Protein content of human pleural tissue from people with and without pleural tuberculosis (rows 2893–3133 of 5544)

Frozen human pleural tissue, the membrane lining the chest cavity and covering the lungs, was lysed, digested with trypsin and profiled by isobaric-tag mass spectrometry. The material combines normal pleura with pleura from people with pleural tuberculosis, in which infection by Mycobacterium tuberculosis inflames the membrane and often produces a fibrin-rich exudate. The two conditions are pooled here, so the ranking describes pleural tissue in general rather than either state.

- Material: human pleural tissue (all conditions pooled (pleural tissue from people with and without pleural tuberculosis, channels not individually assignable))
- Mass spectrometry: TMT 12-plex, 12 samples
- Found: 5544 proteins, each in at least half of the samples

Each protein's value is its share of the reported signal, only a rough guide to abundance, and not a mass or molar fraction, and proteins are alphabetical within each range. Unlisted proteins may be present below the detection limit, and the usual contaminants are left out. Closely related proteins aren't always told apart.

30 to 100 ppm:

| gene | protein |
| --- | --- |
| AAMP | Angio-associated migratory cell protein |
| ACOX3 | Peroxisomal acyl-coenzyme A oxidase 3 |
| ADPRS | ADP-ribosylhydrolase ARH3 |
| AGAP3 | Arf-GAP with GTPase, ANK repeat and PH domain-containing protein 3 |
| AGRN | Agrin |
| AKAP10 | A-kinase anchor protein 10, mitochondrial |
| ALG6 | Dolichyl pyrophosphate Man9GlcNAc2 alpha-1,3-glucosyltransferase |
| ANGPTL2 | Angiopoietin-related protein 2 |
| ANKRD22 | Ankyrin repeat domain-containing protein 22 |
| ANP32A | Acidic leucine-rich nuclear phosphoprotein 32 family member A |
| ANTXR2 | Anthrax toxin receptor 2 |
| APOC3 | Apolipoprotein C-III |
| APRT | Adenine phosphoribosyltransferase |
| ARGLU1 | Arginine and glutamate-rich protein 1 |
| ARHGAP35 | Rho GTPase-activating protein 35 |
| ARHGEF11 | Rho guanine nucleotide exchange factor 11 |
| ARMCX3 | Armadillo repeat-containing X-linked protein 3 |
| ARMT1 | Damage-control phosphatase ARMT1 |
| ARRB2 | Beta-arrestin-2 |
| ATRN | Attractin |
| ATRX | Transcriptional regulator ATRX |
| B3GAT3 | Galactosylgalactosylxylosylprotein 3-beta-glucuronosyltransferase 3 |
| BAX | Apoptosis regulator BAX |
| BCCIP | BRCA2 and CDKN1A-interacting protein |
| BDH2 | Dehydrogenase/reductase SDR family member 6 |
| BMS1 | Ribosome biogenesis protein BMS1 homolog |
| BPNT2 | Golgi-resident adenosine 3',5'-bisphosphate 3'-phosphatase |
| BRK1 | Protein BRICK1 |
| C1RL | Complement C1r subcomponent-like protein |
| C5AR1 | C5a anaphylatoxin chemotactic receptor 1 |
| CARD9 | Caspase recruitment domain-containing protein 9 |
| CARHSP1 | Calcium-regulated heat-stable protein 1 |
| CD2 | T-cell surface antigen CD2 |
| CD274 | Programmed cell death 1 ligand 1 |
| CD48 | CD48 antigen |
| CDC73 | Parafibromin |
| CDK11A | Cyclin-dependent kinase 11A |
| CHD2 | Chromodomain-helicase-DNA-binding protein 2 |
| CHERP | Calcium homeostasis endoplasmic reticulum protein |
| CHUK | Inhibitor of nuclear factor kappa-B kinase subunit alpha |
| CLMN | Calmin |
| CLN5 | Bis(monoacylglycero)phosphate synthase CLN5 |
| CMBL | Carboxymethylenebutenolidase homolog |
| CMPK2 | UMP-CMP kinase 2, mitochondrial |
| COL11A1 | Collagen alpha-1(XI) chain |
| COX15 | Heme A synthase COX15 |
| CPB2 | Carboxypeptidase B2 |
| CRIP1 | Cysteine-rich protein 1 |
| CTPS2 | CTP synthase 2 |
| CYB5R4 | Cytochrome b5 reductase 4 |
| CYBC1 | Cytochrome b-245 chaperone 1 |
| CYFIP2 | Cytoplasmic FMR1-interacting protein 2 |
| DAGLB | Diacylglycerol lipase-beta |
| DAP3 | Small ribosomal subunit protein mS29 |
| DAPK3 | Death-associated protein kinase 3 |
| DBI | Acyl-CoA-binding protein |
| DBT | Lipoamide acyltransferase component of branched-chain alpha-keto acid dehydrogenase complex, mitochondrial |
| DCTN3 | Dynactin subunit 3 |
| DDX3Y | ATP-dependent RNA helicase DDX3Y |
| DENND4A | C-myc promoter-binding protein |
| DNAAF5 | Dynein axonemal assembly factor 5 |
| DNAJB12 | DnaJ homolog subfamily B member 12 |
| DNPH1 | 5-hydroxymethyl-dUMP N-hydrolase |
| DYM | Dymeclin |
| EFR3A | Protein EFR3 homolog A |
| EIF4H | Eukaryotic translation initiation factor 4H |
| ENPEP | Glutamyl aminopeptidase |
| ERGIC1 | Endoplasmic reticulum-Golgi intermediate compartment protein 1 |
| ERH | Enhancer of rudimentary homolog |
| ETV6 | Transcription factor ETV6 |
| EXOSC7 | Exosome complex component RRP42 |
| FAM114A1 | Protein NOXP20 |
| FCGBP | IgGFc-binding protein |
| FCHSD2 | F-BAR and double SH3 domains protein 2 |
| FGR | Tyrosine-protein kinase Fgr |
| FPGT | Fucose-1-phosphate guanylyltransferase |
| FRG1 | Protein FRG1 |
| FUT8 | Alpha-(1,6)-fucosyltransferase |
| FXR1 | RNA-binding protein FXR1 |
| GALNS | N-acetylgalactosamine-6-sulfatase |
| GATD3B | Glutamine amidotransferase-like class 1 domain-containing protein 3B, mitochondrial |
| GMPR | GMP reductase 1 |
| GPR107 | Protein GPR107 |
| GTF2B | Transcription initiation factor IIB |
| HAGH | Hydroxyacylglutathione hydrolase, mitochondrial |
| HAPLN3 | Hyaluronan and proteoglycan link protein 3 |
| HDAC2 | Histone deacetylase 2 |
| HDDC2 | 5'-deoxynucleotidase HDDC2 |
| HMGN4 | High mobility group nucleosome-binding domain-containing protein 4 |
| HNRNPLL | Heterogeneous nuclear ribonucleoprotein L-like |
| IFI44 | Interferon-induced protein 44 |
| IGHV2-26 | Immunoglobulin heavy variable 2-26 |
| IGHV5-51 | Immunoglobulin heavy variable 5-51 |
| IGKV4-1 | Immunoglobulin kappa variable 4-1 |
| IMPACT | Protein IMPACT |
| ISYNA1 | Inositol-3-phosphate synthase 1 |
| ITGB3 | Integrin beta-3 |
| IVNS1ABP | Influenza virus NS1A-binding protein |
| KCTD10 | BTB/POZ domain-containing adapter for CUL3-mediated RhoA degradation protein 3 |
| KPNA3 | Importin subunit alpha-4 |
| LANCL2 | LanC-like protein 2 |
| LGALS7 | Galectin-7 |
| LGALS9 | Galectin-9 |
| LILRB3 | Leukocyte immunoglobulin-like receptor subfamily B member 3 |
| LIMK2 | LIM domain kinase 2 |
| LOX | Protein-lysine 6-oxidase |
| LOXL1 | Lysyl oxidase homolog 1 |
| LSM3 | U6 snRNA-associated Sm-like protein LSm3 |
| LSM4 | U6 snRNA-associated Sm-like protein LSm4 |
| LSM7 | U6 snRNA-associated Sm-like protein LSm7 |
| LXN | Latexin |
| MAN1B1 | Endoplasmic reticulum mannosyl-oligosaccharide 1,2-alpha-mannosidase |
| MAP2K3 | Dual specificity mitogen-activated protein kinase kinase 3 |
| MBNL1 | Muscleblind-like protein 1 |
| METTL14 | N(6)-adenosine-methyltransferase non-catalytic subunit METTL14 |
| MKNK1 | MAP kinase-interacting serine/threonine-protein kinase 1 |
| MPZL1 | Myelin protein zero-like protein 1 |
| MRPL1 | Large ribosomal subunit protein uL1m |
| MRPL58 | Large ribosomal subunit protein mL62 |
| MSR1 | Macrophage scavenger receptor types I and II |
| MTA1 | Metastasis-associated protein MTA1 |
| MTCH1 | Mitochondrial carrier homolog 1 |
| MTM1 | Myotubularin |
| MTMR14 | Phosphatidylinositol-3,5-bisphosphate 3-phosphatase MTMR14 |
| NAB2 | NGFI-A-binding protein 2 |
| NCDN | Neurochondrin |
| NCLN | BOS complex subunit NCLN |
| NDRG3 | Protein NDRG3 |
| NDUFA6 | NADH dehydrogenase [ubiquinone] 1 alpha subcomplex subunit 6 |
| NDUFS7 | NADH dehydrogenase [ubiquinone] iron-sulfur protein 7, mitochondrial |
| NDUFS8 | NADH dehydrogenase [ubiquinone] iron-sulfur protein 8, mitochondrial |
| NEK7 | Serine/threonine-protein kinase Nek7 |
| NF1 | Neurofibromin |
| NFU1 | NFU1 iron-sulfur cluster scaffold homolog, mitochondrial |
| NIP7 | 60S ribosome subunit biogenesis protein NIP7 homolog |
| NME3 | Nucleoside diphosphate kinase 3 |
| NOC3L | Nucleolar complex protein 3 homolog |
| NOL10 | Nucleolar protein 10 |
| NPEPL1 | Probable aminopeptidase NPEPL1 |
| NRBF2 | Nuclear receptor-binding factor 2 |
| NRP2 | Neuropilin-2 |
| NT5C3A | Cytosolic 5'-nucleotidase 3A |
| NT5E | 5'-nucleotidase |
| NUP160 | Nuclear pore complex protein Nup160 |
| NUP88 | Nuclear pore complex protein Nup88 |
| NXF1 | Nuclear RNA export factor 1 |
| OARD1 | ADP-ribose glycohydrolase OARD1 |
| OGA | Protein O-GlcNAcase |
| OTUB1 | Ubiquitin thioesterase OTUB1 |
| PARP10 | Protein mono-ADP-ribosyltransferase PARP10 |
| PFDN2 | Prefoldin subunit 2 |
| PGLYRP2 | N-acetylmuramoyl-L-alanine amidase |
| PHF2 | Lysine-specific demethylase PHF2 |
| PHF3 | PHD finger protein 3 |
| PIEZO1 | Piezo-type mechanosensitive ion channel component 1 |
| PIGR | Polymeric immunoglobulin receptor |
| PLCL2 | Inactive phospholipase C-like protein 2 |
| POLD1 | DNA polymerase delta catalytic subunit |
| POLDIP2 | Polymerase delta-interacting protein 2 |
| PPM1G | Protein phosphatase 1G |
| PPP1R2 | Protein phosphatase inhibitor 2 |
| PPP2R5D | Serine/threonine-protein phosphatase 2A 56 kDa regulatory subunit delta isoform |
| PRDX5 | Peroxiredoxin-5, mitochondrial |
| PRSS23 | Serine protease 23 |
| PSMB6 | Proteasome subunit beta type-6 |
| PSMG1 | Proteasome assembly chaperone 1 |
| PTEN | Phosphatidylinositol 3,4,5-trisphosphate 3-phosphatase and dual-specificity protein phosphatase PTEN |
| PWP1 | Periodic tryptophan protein 1 homolog |
| RAB24 | Ras-related protein Rab-24 |
| RAB31 | Ras-related protein Rab-31 |
| RAB4B | Ras-related protein Rab-4B |
| RABEP2 | Rab GTPase-binding effector protein 2 |
| RAE1 | mRNA export factor RAE1 |
| RAPH1 | Ras-associated and pleckstrin homology domains-containing protein 1 |
| RBM8A | RNA-binding protein 8A |
| RBPJ | Recombining binding protein suppressor of hairless |
| RBSN | Rabenosyn-5 |
| RCC1 | Regulator of chromosome condensation |
| RFC4 | Replication factor C subunit 4 |
| RGS19 | Regulator of G-protein signaling 19 |
| RIN3 | Ras and Rab interactor 3 |
| RNASE4 | Ribonuclease 4 |
| RNF114 | E3 ubiquitin-protein ligase RNF114 |
| RPA2 | Replication protein A 32 kDa subunit |
| RPL10 | Large ribosomal subunit protein uL16 |
| RPL36AL | Ribosomal protein eL42-like |
| RPS28 | Small ribosomal subunit protein eS28 |
| RRP9 | U3 small nucleolar RNA-interacting protein 2 |
| SAMM50 | Sorting and assembly machinery component 50 homolog |
| SAT2 | Thialysine N-epsilon-acetyltransferase |
| SCAMP1 | Secretory carrier-associated membrane protein 1 |
| SDF4 | 45 kDa calcium-binding protein |
| SDSL | Serine dehydratase-like |
| SEMA4A | Semaphorin-4A |
| SETD7 | Histone-lysine N-methyltransferase SETD7 |
| SLC12A4 | Solute carrier family 12 member 4 |
| SLC1A5 | Neutral amino acid transporter B(0) |
| SMARCA4 | SWI/SNF-related matrix-associated actin-dependent regulator of chromatin subfamily A member 4 |
| SMARCC1 | SWI/SNF complex subunit SMARCC1 |
| SMARCD2 | SWI/SNF-related matrix-associated actin-dependent regulator of chromatin subfamily D member 2 |
| STEAP4 | Metalloreductase STEAP4 |
| TBC1D10A | TBC1 domain family member 10A |
| TCAF2 | TRPM8 channel-associated factor 2 |
| TECR | Very-long-chain enoyl-CoA reductase |
| TERF2IP | Telomeric repeat-binding factor 2-interacting protein 1 |
| TGFB1 | Transforming growth factor beta-1 proprotein |
| THEMIS | Protein THEMIS |
| THOC3 | THO complex subunit 3 |
| THUMPD3 | tRNA (guanine(6)-N(2))-methyltransferase THUMP3 |
| TM9SF1 | Transmembrane 9 superfamily member 1 |
| TM9SF3 | Transmembrane 9 superfamily member 3 |
| TM9SF4 | Transmembrane 9 superfamily member 4 |
| TMED7 | Transmembrane emp24 domain-containing protein 7 |
| TMEM131 | Transmembrane protein 131 |
| TMOD1 | Tropomodulin-1 |
| TMT1A | Thiol S-methyltransferase TMT1A |
| TP53RK | EKC/KEOPS complex subunit TP53RK |
| TRA2B | Transformer-2 protein homolog beta |
| TRIM32 | E3 ubiquitin-protein ligase TRIM32 |
| TRIP4 | Activating signal cointegrator 1 |
| TRMT6 | tRNA (adenine(58)-N(1))-methyltransferase non-catalytic subunit TRM6 |
| TSG101 | Tumor susceptibility gene 101 protein |
| TTC38 | Tetratricopeptide repeat protein 38 |
| UBE2L6 | Ubiquitin/ISG15-conjugating enzyme E2 L6 |
| UROD | Uroporphyrinogen decarboxylase |
| USP4 | Ubiquitin carboxyl-terminal hydrolase 4 |
| UTP14A | U3 small nucleolar RNA-associated protein 14 homolog A |
| VPS26B | Vacuolar protein sorting-associated protein 26B |
| VPS26C | Vacuolar protein sorting-associated protein 26C |
| VTA1 | Vacuolar protein sorting-associated protein VTA1 homolog |
| VTI1A | Vesicle transport through interaction with t-SNAREs homolog 1A |
| WAS | Actin nucleation-promoting factor WAS |
| WDFY3 | WD repeat and FYVE domain-containing protein 3 |
| WDR45B | WD repeat domain phosphoinositide-interacting protein 3 |
| WDR5 | WD repeat-containing protein 5 |
| WDR75 | WD repeat-containing protein 75 |
| XPO4 | Exportin-4 |
| XRCC1 | DNA repair protein XRCC1 |
| YKT6 | Synaptobrevin homolog YKT6 |
| ZC3H18 | Zinc finger CCCH domain-containing protein 18 |
| ZW10 | Centromere/kinetochore protein zw10 homolog |